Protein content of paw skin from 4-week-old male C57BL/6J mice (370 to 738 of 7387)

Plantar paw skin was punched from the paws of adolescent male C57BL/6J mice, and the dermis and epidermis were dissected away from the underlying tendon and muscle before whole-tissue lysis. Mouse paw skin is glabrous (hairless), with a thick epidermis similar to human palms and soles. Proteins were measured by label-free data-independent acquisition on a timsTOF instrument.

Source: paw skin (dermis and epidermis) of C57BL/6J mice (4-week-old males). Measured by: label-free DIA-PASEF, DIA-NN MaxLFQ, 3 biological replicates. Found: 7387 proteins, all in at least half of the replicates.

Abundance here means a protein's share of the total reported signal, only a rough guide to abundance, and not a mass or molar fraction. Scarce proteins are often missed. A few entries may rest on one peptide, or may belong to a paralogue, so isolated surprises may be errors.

rank	gene_name	accession	protein_name	amount (ppm)
370	Adh7	Q64437	All-trans-retinol dehydrogenase [NAD(+)] ADH7	460
371	Idh3a	Q9D6R2	Isocitrate dehydrogenase [NAD] subunit alpha, mitochondrial	460
372	G6pdx	Q00612	Glucose-6-phosphate 1-dehydrogenase X	450
373	Aco2	Q99KI0	Aconitate hydratase, mitochondrial	450
374	Arl8a/Arl8b	Q8VEH3	ADP-ribosylation factor-like protein 8A	450
375	Csta	P56567	Cystatin-A	450
376	Arf5	P84084	ADP-ribosylation factor 5	440
377	Atp5f1c	Q91VR2	ATP synthase F(1) complex subunit gamma, mitochondrial	440
378	Macroh2a1	Q9QZQ8	Core histone macro-H2A.1	440
379	Pabpc1	P29341	Polyadenylate-binding protein 1	440
380	Rap1a/Rap1b	P62835	Ras-related protein Rap-1A	440
381	Sfpq	Q8VIJ6	Splicing factor, proline- and glutamine-rich	440
382	Ahsg	P29699	Alpha-2-HS-glycoprotein	440
383	Acat1	Q8QZT1	Acetyl-CoA acetyltransferase, mitochondrial	440
384	Gars1	Q9CZD3	Glycine--tRNA ligase	440
385	Csrp1	P97315	Cysteine and glycine-rich protein 1	440
386	Fga	E9PV24	Fibrinogen alpha chain	440
387	Actr3	Q99JY9	Actin-related protein 3	430
388	Fgg	Q8VCM7	Fibrinogen gamma chain	430
389	Hspa9	P38647	Stress-70 protein, mitochondrial	430
390	Atp6v1b1/Atp6v1b2	Q91YH6	V-type proton ATPase subunit B, kidney isoform	430
391	Gna12/Gna13	P27600	Guanine nucleotide-binding protein subunit alpha-12	430
392	Ssb	P32067	Lupus La protein homolog	430
393	Fth1	P09528	Ferritin heavy chain	430
394	Gpx1	P11352	Glutathione peroxidase 1	430
395	Psma4	Q9R1P0	Proteasome subunit alpha type-4	430
396	Cd9	P40240	CD9 antigen	430
397	Ddx39a/Ddx39b	Q8VDW0	ATP-dependent RNA helicase DDX39A	430
398	Rpl21	O09167	Large ribosomal subunit protein eL21	430
399	Hspd1	P63038	60 kDa heat shock protein, mitochondrial	420
400	Atp12a/Atp1a1/Atp1a2/…	Q9Z1W8	Potassium-transporting ATPase alpha chain 2	420
401	Syncrip	Q7TMK9	Heterogeneous nuclear ribonucleoprotein Q	420
402	Rab5c	P35278	Ras-related protein Rab-5C	420
403	Dpysl2	O08553	Dihydropyrimidinase-related protein 2	420
404	Etfa	Q99LC5	Electron transfer flavoprotein subunit alpha, mitochondrial	410
405	Snrpd2	P62317	Small nuclear ribonucleoprotein Sm D2	410
406	Nme2	Q01768	Nucleoside diphosphate kinase B	410
407	Vdac2	Q60930	Non-selective voltage-gated ion channel VDAC2	410
408	Rtn4	Q99P72	Reticulon-4	410
409	Psmb1	O09061	Proteasome subunit beta type-1	410
410	Ywhah	P68510	14-3-3 protein eta	410
411	Rps27/Rps27l	Q6ZWU9	Small ribosomal subunit protein eS27	410
412	Vdac3	Q60931	Non-selective voltage-gated ion channel VDAC3	400
413	Iqgap1	Q9JKF1	Ras GTPase-activating-like protein IQGAP1	400
414	Serpina1e	Q00898	Alpha-1-antitrypsin 1-5	400
415	Pgd	Q9DCD0	6-phosphogluconate dehydrogenase, decarboxylating	400
416	Psmb6	Q60692	Proteasome subunit beta type-6	400
417	Sumo2/Sumo3	P61957	Small ubiquitin-related modifier 2	400
418	Atp5f1d	Q9D3D9	ATP synthase F(1) complex subunit delta, mitochondrial	400
419	Nccrp1	G3X9C2	F-box only protein 50	390
420	Phb2	O35129	Prohibitin-2	390
421	Tagln2	Q9WVA4	Transgelin-2	390
422	Krt87	Q6IMF0	Keratin, type II cuticular 87	390
423	Glo1	Q9CPU0	Lactoylglutathione lyase	380
424	Cox4i1	P19783	Cytochrome c oxidase subunit 4 isoform 1, mitochondrial	380
425	Phb	Phb		380
426	Atp6v1a	P50516	V-type proton ATPase catalytic subunit A	380
427	Anp32b	Q9EST5	Acidic leucine-rich nuclear phosphoprotein 32 family member B	380
428	Sptbn1	Q62261	Spectrin beta chain, non-erythrocytic 1	380
429	Tufm	Q8BFR5	Elongation factor Tu, mitochondrial	380
430	Spta1/Sptan1	P08032	Spectrin alpha chain, erythrocytic 1	380
431	Cct6a	P80317	T-complex protein 1 subunit zeta	380
432	Gstp1/Gstp2	P19157	Glutathione S-transferase P 1	380
433	Arpc2	Q9CVB6	Actin-related protein 2/3 complex subunit 2	380
434	Psmb5	O55234	Proteasome subunit beta type-5	380
435	Sars1	P26638	Serine--tRNA ligase, cytoplasmic	380
436	Etfb	Q9DCW4	Electron transfer flavoprotein subunit beta	380
437	Thop1	Q8C1A5	Thimet oligopeptidase	370
438	Prep	Q9QUR6	Prolyl endopeptidase	370
439	Ywhaq	P68254	14-3-3 protein theta	370
440	Psmb4	P99026	Proteasome subunit beta type-4	370
441	Rab7a	P51150	Ras-related protein Rab-7a	370
442	Pdlim1	O70400	PDZ and LIM domain protein 1	370
443	Aqp1	Q02013	Aquaporin-1	370
444	Rps23	P62267	Small ribosomal subunit protein uS12	370
445	Anxa6	P14824	Annexin A6	370
446	Ssr1	Q9CY50	Translocon-associated protein subunit alpha	370
447	Stip1	Q60864	Stress-induced-phosphoprotein 1	370
448	Acly	Q91V92	ATP-citrate synthase	370
449	Pnp	P23492	Purine nucleoside phosphorylase	370
450	Col7a1	Q63870	Collagen alpha-1(VII) chain	360
451	Cmpk1	Q9DBP5	UMP-CMP kinase	360
452	Far2	Q7TNT2	Fatty acyl-CoA reductase 2	360
453	Ppp2r1a	Q76MZ3	Serine/threonine-protein phosphatase 2A 65 kDa regulatory subunit A alpha isoform	360
454	Gsdma	Q9EST1	Gasdermin-A	360
455	Srsf2	Q62093	Serine/arginine-rich splicing factor 2	360
456	Tcp1	P11983	T-complex protein 1 subunit alpha	360
457	Rpn1	Q91YQ5	Dolichyl-diphosphooligosaccharide--protein glycosyltransferase subunit 1	360
458	Tppp3	Q9CRB6	Tubulin polymerization-promoting protein family member 3	360
459	Atp2a2	O55143	Sarcoplasmic/endoplasmic reticulum calcium ATPase 2	350
460	Vwa5a	Q99KC8	von Willebrand factor A domain-containing protein 5A	350
461	Hnrnph1/Hnrnph2	O35737	Heterogeneous nuclear ribonucleoprotein H	350
462	Cct2	P80314	T-complex protein 1 subunit beta	350
463	Cct3	P80318	T-complex protein 1 subunit gamma	350
464	Vcl	Q64727	Vinculin	350
465	Aldh3b2	E9Q3E1	Aldehyde dehydrogenase family 3 member B2	350
466	Twf1	Q91YR1	Twinfilin-1	350
467	Hnrnpm	Q9D0E1	Heterogeneous nuclear ribonucleoprotein M	350
468	Psmb7	P70195	Proteasome subunit beta type-7	350
469	Acta2/Actg2	P62737	Actin, aortic smooth muscle	350
470	Dync1h1	Q9JHU4	Cytoplasmic dynein 1 heavy chain 1	350
471	Uqcrc2	Q9DB77	Cytochrome b-c1 complex subunit 2, mitochondrial	350
472	Arpc5	Q9CPW4	Actin-related protein 2/3 complex subunit 5	340
473	Rptn	P97347	Repetin	340
474	Hsd17b12	O70503	Very-long-chain 3-oxoacyl-CoA reductase	340
475	Eif4h	Q9WUK2	Eukaryotic translation initiation factor 4H	340
476	Pcbp1	P60335	Poly(rC)-binding protein 1	340
477	Psma6	Q9QUM9	Proteasome subunit alpha type-6	340
478	Rpn2	Q9DBG6	Dolichyl-diphosphooligosaccharide--protein glycosyltransferase subunit 2	340
479	Ehd1/Ehd2	Q9WVK4	EH domain-containing protein 1	340
480	Adipoq	Q60994	Adiponectin	340
481	Atp1b1	P14094	Sodium/potassium-transporting ATPase subunit beta-1	340
482	Cotl1	Q9CQI6	Coactosin-like protein	340
483	Hk1	P17710	Hexokinase-1	340
484	Ak2	Q9WTP6	Adenylate kinase 2, mitochondrial	340
485	Hadha	Q8BMS1	Trifunctional enzyme subunit alpha, mitochondrial	340
486	Anxa4	P97429	Annexin A4	340
487	Fkbp1a	P26883	Peptidyl-prolyl cis-trans isomerase FKBP1A	340
488	Hdgf	P51859	Hepatoma-derived growth factor	340
489	Eif4g1	Q6NZJ6	Eukaryotic translation initiation factor 4 gamma 1	340
490	Pdia6	Q922R8	Protein disulfide-isomerase A6	340
491	Ppa1	Q9D819	Inorganic pyrophosphatase	330
492	Naca	Naca		330
493	Hspe1	Q64433	10 kDa heat shock protein, mitochondrial	330
494	Sh3bgrl	Q9JJU8	Adapter Sh3bgrl	330
495	Lrrc59	Q922Q8	Leucine-rich repeat-containing protein 59	330
496	Idh1/Idh2	O88844	Isocitrate dehydrogenase [NADP] cytoplasmic	330
497	Stfa1/Stfa3	P35175	Stefin-1	330
498	Uqcrc1	Q9CZ13	Cytochrome b-c1 complex subunit 1, mitochondrial	330
499	Hp1bp3	Q3TEA8	Heterochromatin protein 1-binding protein 3	330
500	Hnrnpl	Q8R081	Heterogeneous nuclear ribonucleoprotein L	330
501	Calu	O35887	Calumenin	330
502	Fgb	Q8K0E8	Fibrinogen beta chain	330
503	Rab2a/Rab2b	P53994	Ras-related protein Rab-2A	330
504	Krt72	Q6IME9	Keratin, type II cytoskeletal 72	330
505	Canx	P35564	Calnexin	330
506	Akr1b1	P45376	Aldo-keto reductase family 1 member B1	330
507	Atp5pb	Q9CQQ7	ATP synthase peripheral stalk subunit b, mitochondrial	320
508	Idh2	P54071	Isocitrate dehydrogenase [NADP], mitochondrial	320
509	Gpx3	P46412	Glutathione peroxidase 3	320
510	Acp1	Q9D358	Low molecular weight phosphotyrosine protein phosphatase	320
511	Gnai1/Gnai2/Gnai3	B2RSH2	Guanine nucleotide-binding protein G(i) subunit alpha-1	320
512	Sec61a1/Sec61a2	P61620	Protein transport protein Sec61 subunit alpha isoform 1	320
513	Sfxn3	Q91V61	Sideroflexin-3	320
514	Sar1a/Sar1b	P36536	Small COPII coat GTPase SAR1A	320
515	Adk	P55264	Adenosine kinase	320
516	Fau	P62862	Ubiquitin-like FUBI-ribosomal protein eS30 fusion protein	320
517	Crip2	Q9DCT8	Cysteine-rich protein 2	320
518	Rpl36	P47964	Large ribosomal subunit protein eL36	320
519	Hal	P35492	Histidine ammonia-lyase	320
520	Eif2s1	Q6ZWX6	Eukaryotic translation initiation factor 2 subunit 1	320
521	Cdh13	Q9WTR5	Cadherin-13	320
522	Ahcy	P50247	Adenosylhomocysteinase	320
523	Txndc17	Q9CQM5	Thioredoxin domain-containing protein 17	310
524	Ctsb	P10605	Cathepsin B	310
525	Psat1	Q99K85	Phosphoserine aminotransferase	310
526	Ewsr1	Q61545	RNA-binding protein EWS	310
527	Dpysl3	Q62188	Dihydropyrimidinase-related protein 3	310
528	Psmc1	P62192	26S proteasome regulatory subunit 4	310
529	Rars1	Q9D0I9	Arginine--tRNA ligase, cytoplasmic	310
530	Lmnb1	P14733	Lamin-B1	310
531	Ube2v1/Ube2v2	Q9CZY3	Ubiquitin-conjugating enzyme E2 variant 1	310
532	Psma5	Q9Z2U1	Proteasome subunit alpha type-5	310
533	Sdr9c7	Q8K3P0	Short-chain dehydrogenase/reductase family 9C member 7	310
534	Pzp	Q61838	Pregnancy zone protein	310
535	Rab6a/Rab6b	P35279	Ras-related protein Rab-6A	310
536	C3	P01027	Complement C3	310
537	Ckap4	Q8BMK4	Cytoskeleton-associated protein 4	310
538	Actr1a/Actr1b	P61164	Alpha-centractin	310
539	Col17a1	Q07563	Collagen alpha-1(XVII) chain	310
540	Rpl18a	P62717	Large ribosomal subunit protein eL20	300
541	Oxct1	Q9D0K2	Succinyl-CoA:3-ketoacid coenzyme A transferase 1, mitochondrial	300
542	Psma3	O70435	Proteasome subunit alpha type-3	300
543	Dpp3	Q99KK7	Dipeptidyl peptidase 3	300
544	Krt76	Q3UV17	Keratin, type II cytoskeletal 2 oral	300
545	Gltp	Q9JL62	Glycolipid transfer protein	300
546	Ppic	P30412	Peptidyl-prolyl cis-trans isomerase C	300
547	Krt80	Q0VBK2	Keratin, type II cytoskeletal 80	300
548	Capn1	O35350	Calpain-1 catalytic subunit	300
549	Endou	Q3V188	Uridylate-specific endoribonuclease	300
550	Kif5a/Kif5b/Kif5c	P33175	Kinesin heavy chain isoform 5A	300
551	Crmp1/Dpysl2/Dpysl3	P97427	Dihydropyrimidinase-related protein 1	300
552	U2af1	Q9D883	Splicing factor U2AF 35 kDa subunit	300
553	Tpm2	P58774	Tropomyosin beta chain	300
554	Pfkp	Q9WUA3	ATP-dependent 6-phosphofructokinase, platelet type	300
555	Pld3	O35405	5'-3' exonuclease PLD3	290
556	Eif3l	Q8QZY1	Eukaryotic translation initiation factor 3 subunit L	290
557	Ube2n	P61089	Ubiquitin-conjugating enzyme E2 N	290
558	Eef1b	O70251	Elongation factor 1-beta	290
559	Rcn3	Q8BH97	Reticulocalbin-3	290
560	Acad9	Q8JZN5	Complex I assembly factor ACAD9, mitochondrial	290
561	Pdha1	P35486	Pyruvate dehydrogenase E1 component subunit alpha, somatic form, mitochondrial	290
562	Septin7	O55131	Septin-7	290
563	Cat	P24270	Catalase	290
564	Csnk1a1	Q8BK63	Casein kinase I isoform alpha	290
565	Cap1	P40124	Adenylyl cyclase-associated protein 1	290
566	Pdcd6ip	Q9WU78	Programmed cell death 6-interacting protein	290
567	Acaa1a	Q921H8	3-ketoacyl-CoA thiolase A, peroxisomal	290
568	Ctnnd1	P30999	Catenin delta-1	290
569	Cnn1	Q08091	Calponin-1	290
570	Tmpo	Tmpo		290
571	Eif3k	Q9DBZ5	Eukaryotic translation initiation factor 3 subunit K	290
572	Psmd13	Q9WVJ2	26S proteasome non-ATPase regulatory subunit 13	290
573	Psmc5	P62196	26S proteasome regulatory subunit 8	290
574	Map4	P27546	Microtubule-associated protein 4	290
575	Copa	Q8CIE6	Coatomer subunit alpha	290
576	Abracl	Q4KML4	Costars family protein ABRACL	290
577	Adh1	P00329	Alcohol dehydrogenase 1	290
578	Cbr2	P08074	Carbonyl reductase [NADPH] 2	290
579	Hmgcs1/Hmgcs2	Q8JZK9	Hydroxymethylglutaryl-CoA synthase, cytoplasmic	290
580	Snrpd1	P62315	Small nuclear ribonucleoprotein Sm D1	290
581	Cpa3	P15089	Mast cell carboxypeptidase A	290
582	Mgll	O35678	Monoglyceride lipase	290
583	Tardbp	Q921F2	TAR DNA-binding protein 43	280
584	Cttn	Q60598	Src substrate cortactin	280
585	Ybx3	Q9JKB3	Y-box-binding protein 3	280
586	Lta4h	P24527	Leukotriene A-4 hydrolase	280
587	Rab13/Rab3a/Rab3b/…	Q9DD03	Ras-related protein Rab-13	280
588	Srm	Q64674	Spermidine synthase	280
589	Ak3	Q9WTP7	GTP:AMP phosphotransferase AK3, mitochondrial	280
590	Niban2	Q8R1F1	Protein Niban 2	280
591	Ca2	P00920	Carbonic anhydrase 2	280
592	Acadm	P45952	Medium-chain specific acyl-CoA dehydrogenase, mitochondrial	280
593	Atp6v1b2	P62814	V-type proton ATPase subunit B, brain isoform	280
594	Eif3c	Q8R1B4	Eukaryotic translation initiation factor 3 subunit C	280
595	Qars1	Q8BML9	Glutamine--tRNA ligase	280
596	Tmed10	Q9D1D4	Transmembrane emp24 domain-containing protein 10	280
597	Ass1	P16460	Argininosuccinate synthase	280
598	Rbmx/Rbmxl1	Q9WV02	RNA-binding motif protein, X chromosome	280
599	Arpc1a	Q9R0Q6	Actin-related protein 2/3 complex subunit 1A	280
600	Cstb	Q62426	Cystatin-B	280
601	Ssr4	Q62186	Translocon-associated protein subunit delta	280
602	Ctnna1	P26231	Catenin alpha-1	280
603	Ppp1cb	P62141	Serine/threonine-protein phosphatase PP1-beta catalytic subunit	280
604	Serpinb1a	Q9D154	Leukocyte elastase inhibitor A	280
605	Cdh1	P09803	Cadherin-1	280
606	Fkbp10	Q61576	Peptidyl-prolyl cis-trans isomerase FKBP10	280
607	Psmd7	P26516	26S proteasome non-ATPase regulatory subunit 7	280
608	Echs1	Q8BH95	Enoyl-CoA hydratase, mitochondrial	280
609	Psmb2	Q9R1P3	Proteasome subunit beta type-2	280
610	Rab25	Q9WTL2	Ras-related protein Rab-25	280
611	Atp1b3	P97370	Sodium/potassium-transporting ATPase subunit beta-3	280
612	Rpl37a	P61514	Large ribosomal subunit protein eL43	280
613	Klk7	Q91VE3	Kallikrein-7	270
614	Tmed9	Q99KF1	Transmembrane emp24 domain-containing protein 9	270
615	Fn1	P11276	Fibronectin	270
616	Hspa4	Q61316	Heat shock 70 kDa protein 4	270
617	Trim28	Q62318	Transcription intermediary factor 1-beta	270
618	Esrp1	Q3US41	Epithelial splicing regulatory protein 1	270
619	Aldh1a2/Aldh2	Q62148	Retinal dehydrogenase 2	270
620	Atp6v1e1	P50518	V-type proton ATPase subunit E 1	270
621	Abcb4	P21440	Phosphatidylcholine translocator ABCB4	270
622	Itgb4	A2A863	Integrin beta-4	270
623	Cycs	P62897	Cytochrome c, somatic	270
624	Rrbp1	Q99PL5	Ribosome-binding protein 1	270
625	Rpl38	Q9JJI8	Large ribosomal subunit protein eL38	270
626	Cct5	P80316	T-complex protein 1 subunit epsilon	270
627	Hook2	Q7TMK6	Protein Hook homolog 2	270
628	Lamp2	P17047	Lysosome-associated membrane glycoprotein 2	270
629	Evpl	Q9D952	Envoplakin	270
630	Atp5po	Q9DB20	ATP synthase peripheral stalk subunit OSCP, mitochondrial	270
631	Psma2	P49722	Proteasome subunit alpha type-2	270
632	Lamp1	P11438	Lysosome-associated membrane glycoprotein 1	270
633	Col5a2	Q3U962	Collagen alpha-2(V) chain	270
634	Gba	Gba		270
635	Blmh	Q8R016	Bleomycin hydrolase	260
636	Cpa4	Q6P8K8	Carboxypeptidase A4	260
637	Pafah1b1	P63005	Platelet-activating factor acetylhydrolase IB subunit beta	260
638	Capza1/Capza2	P47753	F-actin-capping protein subunit alpha-1	260
639	Fkbp2	P45878	Peptidyl-prolyl cis-trans isomerase FKBP2	260
640	Eif3e	P60229	Eukaryotic translation initiation factor 3 subunit E	260
641	Myo1c	Q9WTI7	Unconventional myosin-Ic	260
642	Mug1/Mug2	P28665	Murinoglobulin-1	260
643	Apoe	P08226	Apolipoprotein E	260
644	Eif3a	P23116	Eukaryotic translation initiation factor 3 subunit A	260
645	Ftl1	P29391	Ferritin light chain 1	260
646	Bcap31	Q61335	B-cell receptor-associated protein 31	260
647	Kpnb1	P70168	Importin subunit beta-1	260
648	Me1	P06801	NADP-dependent malic enzyme	260
649	Serpinb2	P12388	Plasminogen activator inhibitor 2, macrophage	260
650	Arrb2	Q91YI4	Beta-arrestin-2	260
651	Ctsa	P16675	Lysosomal protective protein	260
652	Mapk1	P63085	Mitogen-activated protein kinase 1	260
653	Ogdh	Q60597	2-oxoglutarate dehydrogenase complex component E1	250
654	Cct7	P80313	T-complex protein 1 subunit eta	250
655	Fhl1	P97447	Four and a half LIM domains protein 1	250
656	Ppp2ca/Ppp2cb	P63330	Serine/threonine-protein phosphatase 2A catalytic subunit alpha isoform	250
657	Dnm1/Dnm2/Dnm3	P39053	Dynamin-1	250
658	St13	Q99L47	Hsc70-interacting protein	250
659	Adh5	P28474	Alcohol dehydrogenase class-3	250
660	Nucks1	Q80XU3	Nuclear ubiquitous casein and cyclin-dependent kinase substrate 1	250
661	Cand1	Q6ZQ38	Cullin-associated NEDD8-dissociated protein 1	250
662	Kng1	O08677	Kininogen-1	250
663	Rad23b	P54728	UV excision repair protein RAD23 homolog B	250
664	Arcn1	Q5XJY5	Coatomer subunit delta	250
665	Col14a1	Q80X19	Collagen alpha-1(XIV) chain	250
666	Vps35	Q9EQH3	Vacuolar protein sorting-associated protein 35	250
667	Psmc6	P62334	26S proteasome regulatory subunit 10B	250
668	Chit1	Q9D7Q1	Chitotriosidase-1	250
669	Rab14	Q91V41	Ras-related protein Rab-14	250
670	Dars1	Q922B2	Aspartate--tRNA ligase, cytoplasmic	240
671	Lasp1	Q61792	LIM and SH3 domain protein 1	240
672	Ggct	Q9D7X8	Gamma-glutamylcyclotransferase	240
673	Psmc2	P46471	26S proteasome regulatory subunit 7	240
674	G6pd2/G6pdx	P97324	Glucose-6-phosphate 1-dehydrogenase 2	240
675	Ranbp1	P34022	Ran-specific GTPase-activating protein	240
676	Thy1	P01831	Thy-1 membrane glycoprotein	240
677	Capza2	P47754	F-actin-capping protein subunit alpha-2	240
678	Srsf7	Q8BL97	Serine/arginine-rich splicing factor 7	240
679	Esd	Q9R0P3	S-formylglutathione hydrolase	240
680	Psmd3	P14685	26S proteasome non-ATPase regulatory subunit 3	240
681	Cd34	Q64314	Hematopoietic progenitor cell antigen CD34	240
682	Ptges3	Q9R0Q7	Prostaglandin E synthase 3	240
683	Otub1	Q7TQI3	Ubiquitin thioesterase OTUB1	240
684	Apex1	P28352	DNA repair nuclease/redox regulator APEX1	240
685	Rab18	P35293	Ras-related protein Rab-18	240
686	Ptbp1	P17225	Polypyrimidine tract-binding protein 1	240
687	Arf4	P61750	ADP-ribosylation factor 4	240
688	Mfap4	Q9D1H9	Microfibril-associated glycoprotein 4	240
689	Ppp1ca	P62137	Serine/threonine-protein phosphatase PP1-alpha catalytic subunit	240
690	Serpinf1	P97298	Pigment epithelium-derived factor	240
691	Ddt	O35215	D-dopachrome decarboxylase	240
692	Fbll1	Q80WS3	RNA 2'-O-methyltransferase FBLL1	240
693	Ybx1/Ybx3	P62960	Y-box-binding protein 1	240
694	S100a16	Q9D708	Protein S100-A16	240
695	Septin8	Q8CHH9	Septin-8	240
696	Cd44	P15379	CD44 antigen	240
697	Pcbp2	Q61990	Poly(rC)-binding protein 2	240
698	Hdlbp	Q8VDJ3	Vigilin	240
699	Samhd1	Q60710	Deoxynucleoside triphosphate triphosphohydrolase SAMHD1	240
700	Rcc2	Q8BK67	Protein RCC2	240
701	Immt	Q8CAQ8	MICOS complex subunit Mic60	230
702	Psmc3	O88685	26S proteasome regulatory subunit 6A	230
703	Pdhb	Q9D051	Pyruvate dehydrogenase E1 component subunit beta, mitochondrial	230
704	Psmd12	Q9D8W5	26S proteasome non-ATPase regulatory subunit 12	230
705	Septin11/Septin6/Septin8	Q8C1B7	Septin-11	230
706	Eif4a3	Q91VC3	Eukaryotic initiation factor 4A-III	230
707	Capns1/Capns2	O88456	Calpain small subunit 1	230
708	Fh	P97807	Fumarate hydratase, mitochondrial	230
709	Isg20l2	Q3U1G5	Interferon-stimulated 20 kDa exonuclease-like 2	230
710	Dld	O08749	Dihydrolipoyl dehydrogenase, mitochondrial	230
711	Ube2l3	P68037	Ubiquitin-conjugating enzyme E2 L3	230
712	Hars1	Q61035	Histidine--tRNA ligase, cytoplasmic	230
713	Pls1/Pls3	Q3V0K9	Plastin-1	230
714	Rtn3	Q9ES97	Reticulon-3	230
715	Nfia/Nfib/Nfic/…	Q02780	Nuclear factor 1 A-type	230
716	G3bp1	P97855	Ras GTPase-activating protein-binding protein 1	230
717	Snd1	Q78PY7	Staphylococcal nuclease domain-containing protein 1	230
718	Pcolce	Q61398	Procollagen C-endopeptidase enhancer 1	230
719	Vps26a	P40336	Vacuolar protein sorting-associated protein 26A	230
720	Psmd11	Q8BG32	26S proteasome non-ATPase regulatory subunit 11	230
721	Kif5b	Q61768	Kinesin-1 heavy chain	230
722	Ddost	O54734	Dolichyl-diphosphooligosaccharide--protein glycosyltransferase 48 kDa subunit	230
723	Lap3	Q9CPY7	Cytosol aminopeptidase	230
724	Psme2	P97372	Proteasome activator complex subunit 2	230
725	Selenbp1	P17563	Methanethiol oxidase	230
726	Ganab	Q8BHN3	Neutral alpha-glucosidase AB	230
727	Sec31a	Q3UPL0	Protein transport protein Sec31A	230
728	Pygb/Pygl/Pygm	Q8CI94	Glycogen phosphorylase, brain form	230
729	Atp6v1h	Q8BVE3	V-type proton ATPase subunit H	230
730	Rpl36a	P83882	Large ribosomal subunit protein eL42	230
731	Spcs1	Q9D958	Signal peptidase complex subunit 1	230
732	Usp5	P56399	Ubiquitin carboxyl-terminal hydrolase 5	230
733	Dynll1/Dynll2	P63168	Dynein light chain 1, cytoplasmic	230
734	Sgpl1	Q8R0X7	Sphingosine-1-phosphate lyase 1	230
735	Ehd4	Q9EQP2	EH domain-containing protein 4	230
736	Srsf6	Q3TWW8	Serine/arginine-rich splicing factor 6	230
737	Srsf3	P84104	Serine/arginine-rich splicing factor 3	220
738	Elavl1	P70372	ELAV-like protein 1	220